== Caffeoylcholine ==

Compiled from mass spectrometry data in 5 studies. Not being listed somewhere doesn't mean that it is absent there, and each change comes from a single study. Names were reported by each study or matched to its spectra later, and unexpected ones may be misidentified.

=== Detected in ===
- brewed coffee (Coffea arabica); 1 study
- fruit (Eriobotrya japonica); 1 study
- flag leaf (Oryza sativa); 1 study
- tempeh (food fermentation metagenome); 1 study
- prepared food (food metagenome); 1 study